Mitochondrial ribosomal protein L39 (MRPL39), Gallus gallus

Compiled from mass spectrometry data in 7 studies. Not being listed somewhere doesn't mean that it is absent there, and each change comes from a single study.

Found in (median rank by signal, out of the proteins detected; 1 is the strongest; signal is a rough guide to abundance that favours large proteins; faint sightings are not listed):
• DT40 cells; #1300 of 5100 (2 studies, 1200 to 1400)
• chondrogenic micromass culture; #1800 of 5900 (1 study)
• liver; #1800 of 5300 (1 study)
• midbrain; #2400 of 5800 (1 study)
• brain; #3500 of 6300 (1 study)

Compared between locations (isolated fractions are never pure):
• migrasomes (trypsin) vs cell body — Gallus gallus embryo cells — 2.3-fold higher (n=2)